**PC 15:0_20:5**

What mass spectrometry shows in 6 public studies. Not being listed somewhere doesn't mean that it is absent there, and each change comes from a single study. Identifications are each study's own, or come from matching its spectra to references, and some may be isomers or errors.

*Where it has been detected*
• skeletal muscle (Danio rerio)	1 study
• MCF-7 cells (Homo sapiens)	1 study
• small intestine (Mus musculus)	1 study
• liver (Mus musculus)	1 study
• optic chiasm (Xenopus laevis)	1 study

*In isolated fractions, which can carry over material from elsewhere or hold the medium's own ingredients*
• skeletal muscle, mitochondria (Mus musculus)	1 study